Uncharacterized protein (CASP1), Gallus gallus

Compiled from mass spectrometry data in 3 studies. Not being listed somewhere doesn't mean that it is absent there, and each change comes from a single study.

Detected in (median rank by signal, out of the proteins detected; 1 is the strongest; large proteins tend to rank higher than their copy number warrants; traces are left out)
- bursa of Fabricius (Gallus gallus with Reticuloendotheliosis virus)	rank 830 of 5600 (1 study)
- liver	rank 2200 of 5300 (1 study)

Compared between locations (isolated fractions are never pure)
- migrasomes (collagen) vs cell body [Gallus gallus embryo cells]: 3-fold lower (n=3)
- migrasomes (trypsin) vs cell body [Gallus gallus embryo cells]: 3.1-fold lower (n=2)